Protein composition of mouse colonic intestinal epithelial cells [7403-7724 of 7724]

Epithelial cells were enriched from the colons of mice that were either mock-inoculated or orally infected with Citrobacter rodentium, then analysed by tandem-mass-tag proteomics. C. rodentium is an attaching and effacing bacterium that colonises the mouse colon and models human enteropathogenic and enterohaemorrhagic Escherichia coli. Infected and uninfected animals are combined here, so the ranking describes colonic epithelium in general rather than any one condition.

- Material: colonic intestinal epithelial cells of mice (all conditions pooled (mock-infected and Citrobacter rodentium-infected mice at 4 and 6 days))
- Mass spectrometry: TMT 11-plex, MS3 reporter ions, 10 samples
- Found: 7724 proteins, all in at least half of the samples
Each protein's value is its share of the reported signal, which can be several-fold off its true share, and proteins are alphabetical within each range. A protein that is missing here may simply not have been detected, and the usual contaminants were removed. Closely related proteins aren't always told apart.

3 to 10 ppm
Gene	Name
Ablim2	Actin-binding LIM protein 2
Abtb2	Ankyrin repeat and BTB/POZ domain-containing protein 2
Acot1	Acyl-coenzyme A thioesterase 1
Als2cl	ALS2 C-terminal-like protein
Antkmt	Adenine nucleotide translocase lysine N-methyltransferase
Ap1s2	AP-1 complex subunit sigma-2
Ap5s1	AP-5 complex subunit sigma-1
Apobec2	C->U-editing enzyme APOBEC-2
Arhgap31	Rho GTPase-activating protein 31
Asb6	Ankyrin repeat and SOCS box protein 6
Atl1	Atlastin-1
Azgp1	Zinc-alpha-2-glycoprotein
B1ARW8	Uncharacterized protein C1orf122 homolog
B3gat3	Galactosylgalactosylxylosylprotein 3-beta-glucuronosyltransferase 3
Bahd1	Bromo adjacent homology domain-containing 1 protein
Bmpr1a	Bone morphogenetic protein receptor type-1A
Brdt	Bromodomain testis-specific protein
Brip1	Fanconi anemia group J protein homolog
Ca5b	Carbonic anhydrase 5B, mitochondrial
Ccdc80	Coiled-coil domain-containing protein 80
Cdkn2c	Cyclin-dependent kinase 4 inhibitor C
Celf2	CUGBP Elav-like family member 2
Cep162	Centrosomal protein of 162 kDa
Cep290	Centrosomal protein of 290 kDa
Cep70	Centrosomal protein of 70 kDa
Chn2	Beta-chimaerin
Cks1b	Cyclin-dependent kinases regulatory subunit 1
Col6a1	Collagen alpha-1(VI) chain
Cpeb2	Cytoplasmic polyadenylation element-binding protein 2
Cramp1	Protein cramped-like
Ctnnal1	Alpha-catulin
Cyfip2	Cytoplasmic FMR1-interacting protein 2
Cyth3	Cytohesin-3
Diaph3	Protein diaphanous homolog 3
Dlg2	Disks large homolog 2
Dmpk	Myotonin-protein kinase
Dmtn	Dematin
Dph7	Diphthine methyltransferase
Dvl2	Segment polarity protein dishevelled homolog DVL-2
Dxo	Decapping and exoribonuclease protein
Edem1	ER degradation-enhancing alpha-mannosidase-like protein 1
Edrf1	Erythroid differentiation-related factor 1
Eif1a	Eukaryotic translation initiation factor 1A
Epdr1	Mammalian ependymin-related protein 1
Fads3	Fatty acid desaturase 3
Fbxo2	F-box only protein 2
Fem1c	Protein fem-1 homolog C
Fgfr2	Fibroblast growth factor receptor 2
Gas2l1	GAS2-like protein 1
Gng10	Guanine nucleotide-binding protein G(I)/G(S)/G(O) subunit gamma-10
Gpbp1	Vasculin
Gucy1b1	Guanylate cyclase soluble subunit beta-1
H2-Eb1	H-2 class II histocompatibility antigen, E-B beta chain
Haus5	HAUS augmin-like complex subunit 5
Hist1h2af	Histone H2A type 1-F
Hjurp	Holliday junction recognition protein
Homer1	Homer protein homolog 1
Il18bp	Interleukin-18-binding protein
Inhca	Inhibitor of carbonic anhydrase
Irf8	Interferon regulatory factor 8
Itm2c	Integral membrane protein 2C
Jade1	Protein Jade-1
Kctd20	BTB/POZ domain-containing protein KCTD20
Kdelr3	ER lumen protein-retaining receptor 3
Klhl26	Kelch-like protein 26
Knstrn	Small kinetochore-associated protein
Ldb1	LIM domain-binding protein 1
Lhpp	Phospholysine phosphohistidine inorganic pyrophosphate phosphatase
Lsm11	U7 snRNA-associated Sm-like protein LSm11
Mab21l4	Protein mab-21-like 4
Map4k4	Mitogen-activated protein kinase kinase kinase kinase 4
Mapk10	Mitogen-activated protein kinase 10
Mapk8ip3	C-Jun-amino-terminal kinase-interacting protein 3
Mettl1	tRNA (guanine-N(7)-)-methyltransferase
Mfsd2a	Sodium-dependent lysophosphatidylcholine symporter 1
Mknk2	MAP kinase-interacting serine/threonine-protein kinase 2
Mlxipl	Carbohydrate-responsive element-binding protein
Mocs2	Molybdopterin synthase catalytic subunit
Mrc1	Macrophage mannose receptor 1
Nbea	Neurobeachin
Ndfip1	NEDD4 family-interacting protein 1
Nexn	Nexilin
Nfix	Nuclear factor 1 X-type
Nid2	Nidogen-2
Npr1	Atrial natriuretic peptide receptor 1
Nudt17	m7GpppN-mRNA hydrolase NUDT17
Nudt22	Uridine diphosphate glucose pyrophosphatase NUDT22
Nxn	Nucleoredoxin
Obi1	ORC ubiquitin ligase 1
Otud5	OTU domain-containing protein 5
P2rx7	P2X purinoceptor 7
Parp2	Poly [ADP-ribose] polymerase 2
Parvg	Gamma-parvin
Pde6d	Retinal rod rhodopsin-sensitive cGMP 3',5'-cyclic phosphodiesterase subunit delta
Pdha2	Pyruvate dehydrogenase E1 component subunit alpha, testis-specific form, mitochondrial
Pglyrp2	N-acetylmuramoyl-L-alanine amidase
Phf23	PHD finger protein 23
Plcb2	1-phosphatidylinositol 4,5-bisphosphate phosphodiesterase beta-2
Plekhj1	Pleckstrin homology domain-containing family J member 1
Pmf1	Polyamine-modulated factor 1
Podxl	Podocalyxin
Polr3k	DNA-directed RNA polymerase III subunit RPC10
Pop5	Ribonuclease P/MRP protein subunit POP5
Ppm1d	Protein phosphatase 1D
Prr12	Proline-rich protein 12
Prss23	Serine protease 23
Ptbp2	Polypyrimidine tract-binding protein 2
Ptpn21	Tyrosine-protein phosphatase non-receptor type 21
Pus3	tRNA pseudouridine(38/39) synthase
Q3U6N9	UPF0488 protein C8orf33 homolog
Q3UE31	Uncharacterized protein KIAA0930 homolog
Q8BGC1	UPF0489 protein C5orf22 homolog
Qpct	Glutaminyl-peptide cyclotransferase
R3hdm2	R3H domain-containing protein 2
Ranbp6	Ran-binding protein 6
Rapgef2	Rap guanine nucleotide exchange factor 2
Rasgrp2	RAS guanyl-releasing protein 2
Rbfox1	RNA binding protein fox-1 homolog 1
Rbpms	RNA-binding protein with multiple splicing
Rc3h2	Roquin-2
Recql4	ATP-dependent DNA helicase Q4
Rilpl1	RILP-like protein 1
Ripk4	Receptor-interacting serine/threonine-protein kinase 4
Rnf13	E3 ubiquitin-protein ligase RNF13
rp9	Retinitis pigmentosa 9 protein homolog
Rpp25	Ribonuclease P protein subunit p25
Rpp25l	Ribonuclease P protein subunit p25-like protein
Rps6kc1	Ribosomal protein S6 kinase delta-1
Rtp4	Receptor-transporting protein 4
Rusc1	AP-4 complex accessory subunit RUSC1
Sec14l1	SEC14-like protein 1
Sec14l2	SEC14-like protein 2
Selenoh	Selenoprotein H
Sema7a	Semaphorin-7A
Serpinb2	Plasminogen activator inhibitor 2, macrophage
Setd6	N-lysine methyltransferase SETD6
Sgms2	Phosphatidylcholine:ceramide cholinephosphotransferase 2
Shprh	E3 ubiquitin-protein ligase SHPRH
Sipa1l2	Signal-induced proliferation-associated 1-like protein 2
Slc16a10	Monocarboxylate transporter 10
Slc25a45	Solute carrier family 25 member 45
Slco4a1	Solute carrier organic anion transporter family member 4A1
Smad5	Mothers against decapentaplegic homolog 5
Smpd1	Sphingomyelin phosphodiesterase
Smurf1	E3 ubiquitin-protein ligase SMURF1
Snapin	SNARE-associated protein Snapin
Ssbp3	Single-stranded DNA-binding protein 3
Stat5b	Signal transducer and activator of transcription 5B
Supt7l	STAGA complex 65 subunit gamma
Svs3a	Seminal vesicle secretory protein 3A
Tipin	TIMELESS-interacting protein
Tle5	TLE family member 5
Tnfaip8l1	Tumor necrosis factor alpha-induced protein 8-like protein 1
Trappc6a	Trafficking protein particle complex subunit 6A
Trit1	tRNA dimethylallyltransferase
Tsen15	tRNA-splicing endonuclease subunit Sen15
Ttc21b	Tetratricopeptide repeat protein 21B
Tubb2b	Tubulin beta-2B chain
Tubb3	Tubulin beta-3 chain
Tubgcp5	Gamma-tubulin complex component 5
Twnk	Twinkle mtDNA helicase
U2af1l4	Splicing factor U2AF 26 kDa subunit
Ube2w	Ubiquitin-conjugating enzyme E2 W
Uxt	Protein UXT
Vamp2	Vesicle-associated membrane protein 2
Wipf1	WAS/WASL-interacting protein family member 1
Wnk4	Serine/threonine-protein kinase WNK4
Xirp2	Xin actin-binding repeat-containing protein 2
Yeats2	YEATS domain-containing protein 2
Zap70	Tyrosine-protein kinase ZAP-70
Zbtb45	Zinc finger and BTB domain-containing protein 45
Zcchc4	rRNA N(6)-adenosine-methyltransferase ZCCHC4
Zmiz2	Zinc finger MIZ domain-containing protein 2
Znf513	Zinc finger protein 513
Znf740	Zinc finger protein 740
Znf768	Zinc finger protein 768

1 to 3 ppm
Gene	Protein
Abcb1b	ATP-dependent translocase ABCB1
Abl2	Tyrosine-protein kinase ABL2
Actl6b	Actin-like protein 6B
Actn3	Alpha-actinin-3
Akr1b7	Aldo-keto reductase family 1 member B7
Arhgap30	Rho GTPase-activating protein 30
Arl2bp	ADP-ribosylation factor-like protein 2-binding protein
Atf1	Cyclic AMP-dependent transcription factor ATF-1
Atp1a2	Sodium/potassium-transporting ATPase subunit alpha-2
Atp2b4	Plasma membrane calcium-transporting ATPase 4
Avpi1	Arginine vasopressin-induced protein 1
Bcam	Basal cell adhesion molecule
Bcl7a	B-cell CLL/lymphoma 7 protein family member A
Best2	Bestrophin-2
Bex1	Protein BEX1
Bmi1	Polycomb complex protein BMI-1
Bub1b	Mitotic checkpoint serine/threonine-protein kinase BUB1 beta
Cacnb3	Voltage-dependent L-type calcium channel subunit beta-3
Card11	Caspase recruitment domain-containing protein 11
Cdk8	Cyclin-dependent kinase 8
Cep164	Centrosomal protein of 164 kDa
Cldn6	Claudin-6
Cntrl	Centriolin
Crls1	Cardiolipin synthase (CMP-forming)
Cry2	Cryptochrome-2
Dcbld1	Discoidin, CUB and LCCL domain-containing protein 1
Dcun1d2	DCN1-like protein 2
Depdc7	DEP domain-containing protein 7
Dlg4	Disks large homolog 4
Dnaaf2	Protein kintoun
Dnah8	Dynein axonemal heavy chain 8
Dnm1	Dynamin-1
Dnm3	Dynamin-3
Dtna	Dystrobrevin alpha
E2f2	Transcription factor E2F2
Eeig1	Early estrogen-induced gene 1 protein
Fam118a	Protein FAM118A
Fbxo21	F-box only protein 21
Fem1al	Protein fem-1 homolog A-like
Flywch1	FLYWCH-type zinc finger-containing protein 1
Furin	Furin
Gmcl1	Germ cell-less protein-like 1
Gna12	Guanine nucleotide-binding protein subunit alpha-12
H2-Q8	H-2 class I histocompatibility antigen, Q8 alpha chain
Hmces	Abasic site processing protein HMCES
Ifi211	Interferon-activable protein 211
Ift74	Intraflagellar transport protein 74 homolog
Ift81	Intraflagellar transport protein 81 homolog
Ikzf2	Zinc finger protein Helios
Il33	Interleukin-33
Itln1b	Intelectin-1b
Kdm6b	Lysine-specific demethylase 6B
Kif21b	Kinesin-like protein KIF21B
Kirrel1	Kin of IRRE-like protein 1
Klhdc2	Kelch domain-containing protein 2
L3mbtl2	Lethal(3)malignant brain tumor-like protein 2
Lamb2	Laminin subunit beta-2
Lcmt2	tRNA wybutosine-synthesizing protein 4
Lrp5	Low-density lipoprotein receptor-related protein 5
Map3k11	Mitogen-activated protein kinase kinase kinase 11
Mapre3	Microtubule-associated protein RP/EB family member 3
Mblac2	Acyl-coenzyme A thioesterase MBLAC2
Mknk1	MAP kinase-interacting serine/threonine-protein kinase 1
Mzt1	Mitotic-spindle organizing protein 1
Nab2	NGFI-A-binding protein 2
Npas2	Neuronal PAS domain-containing protein 2
Nras	GTPase NRas
Numbl	Numb-like protein
Ogg1	N-glycosylase/DNA lyase
Orc6	Origin recognition complex subunit 6
P18527	Ig heavy chain V region 914
P3h1	Prolyl 3-hydroxylase 1
Paip2	Polyadenylate-binding protein-interacting protein 2
Pbld1	Phenazine biosynthesis-like domain-containing protein 1
Pde3b	cGMP-inhibited 3',5'-cyclic phosphodiesterase 3B
Pfkfb1	6-phosphofructo-2-kinase/fructose-2,6-bisphosphatase 1
Phf21a	PHD finger protein 21A
Phlpp1	PH domain leucine-rich repeat-containing protein phosphatase 1
Pias2	E3 SUMO-protein ligase PIAS2
Pik3ap1	Phosphoinositide 3-kinase adapter protein 1
Pik3cg	Phosphatidylinositol 4,5-bisphosphate 3-kinase catalytic subunit gamma isoform
Pkd2	Polycystin-2
Pole2	DNA polymerase epsilon subunit 2
Polr3g	DNA-directed RNA polymerase III subunit RPC7
Pomgnt2	Protein O-linked-mannose beta-1,4-N-acetylglucosaminyltransferase 2
Pygm	Glycogen phosphorylase, muscle form
Rfx3	Transcription factor RFX3
Rgl3	Ral guanine nucleotide dissociation stimulator-like 3
Rin1	Ras and Rab interactor 1
Rnf187	E3 ubiquitin-protein ligase RNF187
Rps6ka2	Ribosomal protein S6 kinase alpha-2
Sav1	Protein salvador homolog 1
Sectm1a	Secreted and transmembrane protein 1A
Selenbp2	Selenium-binding protein 2
Serinc2	Serine incorporator 2
Slc19a1	Reduced folate transporter
Slc20a2	Sodium-dependent phosphate transporter 2
Slc41a1	Solute carrier family 41 member 1
Spred2	Sprouty-related, EVH1 domain-containing protein 2
St7	Suppressor of tumorigenicity 7 protein
Tacc1	Transforming acidic coiled-coil-containing protein 1
Taf9b	Transcription initiation factor TFIID subunit 9B
Tcf3	Transcription factor E2-alpha
Tead1	Transcriptional enhancer factor TEF-1
Tjap1	Tight junction-associated protein 1
Tmem50b	Transmembrane protein 50B
Tnrc6c	Trinucleotide repeat-containing gene 6C protein
Top1mt	DNA topoisomerase I, mitochondrial
Trim34a	E3 ubiquitin-protein ligase TRIM34A
Trpv6	Transient receptor potential cation channel subfamily V member 6
Tsc22d1	TSC22 domain family protein 1
Tstd2	Thiosulfate sulfurtransferase/rhodanese-like domain-containing protein 2
Tti2	TELO2-interacting protein 2
Tuba1a	Tubulin alpha-1A chain
Tulp3	Tubby-related protein 3
Ube2e2	Ubiquitin-conjugating enzyme E2 E2
Ube2e3	Ubiquitin-conjugating enzyme E2 E3
Ubxn2a	UBX domain-containing protein 2A
Vezt	Vezatin
Xpa	DNA repair protein complementing XP-A cells homolog
Zer1	Protein zer-1 homolog
Znf319	Zinc finger protein 319
Znf431	Zinc finger protein 431
Znf608	Zinc finger protein 608
Znf629	Zinc finger protein 629
Zscan21	Zinc finger and SCAN domain-containing protein 21
Zzz3	ZZ-type zinc finger-containing protein 3

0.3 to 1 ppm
Gene	Protein
Blm	RecQ-like DNA helicase BLM
Ccdc102a	Coiled-coil domain-containing protein 102A
Ear2	Eosinophil cationic protein 2
Fv4	Retrovirus-related Env polyprotein from Fv-4 locus
Homer3	Homer protein homolog 3
Mbip	MAP3K12-binding inhibitory protein 1
Mical3	[F-actin]-monooxygenase MICAL3
Myh4	Myosin-4
Nipa2	Magnesium transporter NIPA2
Prkab2	5'-AMP-activated protein kinase subunit beta-2
Rfx5	DNA-binding protein Rfx5
Scai	Protein SCAI
Scrn1	Secernin-1
Sh3rf2	E3 ubiquitin-protein ligase SH3RF2
Slc25a23	Mitochondrial adenyl nucleotide antiporter SLC25A23
Slc5a5	Sodium/iodide cotransporter
Tmem245	Transmembrane protein 245
Tsc22d3	TSC22 domain family protein 3
Znf704	Zinc finger protein 704